sly1 Protein sly1 in Schizosaccharomyces pombe

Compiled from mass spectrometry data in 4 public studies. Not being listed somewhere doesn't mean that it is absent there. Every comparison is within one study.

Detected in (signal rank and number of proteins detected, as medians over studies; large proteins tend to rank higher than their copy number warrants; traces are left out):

cultured cells | no. 840 of 2400 (4 studies, 480 to 1100)

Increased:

thiamine (5 h, slp1 repression) vs 0 h [fission yeast p41-nmt1:slp1 cells grown in EMM]: 1.6x (n=4)
thiamine (6 h, slp1 repression) vs 0 h [fission yeast p41-nmt1:slp1 cells grown in EMM]: 1.7x (n=4)